**Tox2 (TOX high mobility group box family member 2), Mus musculus**

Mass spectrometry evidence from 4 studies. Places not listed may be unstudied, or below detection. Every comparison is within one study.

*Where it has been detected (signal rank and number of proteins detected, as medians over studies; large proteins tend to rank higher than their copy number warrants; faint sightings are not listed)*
- cortical neurons — rank 3400 of 8600 (1 study)
- thalamus — rank 4700 of 8800 (1 study)

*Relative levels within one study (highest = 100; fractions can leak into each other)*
- tectum 100, olfactory bulb 61, striatum 59, septum 59, down to frontal cortex 40

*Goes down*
- mouse embryonic fibroblasts and early iPSC colonies during reprogramming with Yamanaka factors | day 3 vs day 0 of reprogramming, wild-type | 2.7× (n=3)
- mouse embryonic fibroblasts and early iPSC colonies during reprogramming with Yamanaka factors | day 3 vs day 0 of reprogramming, CYLD-deficient | 1.5× (n=3)